RALY, RALY heterogeneous nuclear ribonucleoprotein, Equus caballus

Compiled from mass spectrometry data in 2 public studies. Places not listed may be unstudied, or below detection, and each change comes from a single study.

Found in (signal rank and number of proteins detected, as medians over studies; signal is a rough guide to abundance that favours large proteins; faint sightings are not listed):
- endometrium	no. 820 of 2000 (1 study)
- right ventricle	no. 2200 of 4600 (1 study)
- left atrium	no. 2300 of 4500 (1 study)
- left ventricle	no. 2300 of 4500 (1 study)
- right atrium	no. 2500 of 4800 (1 study)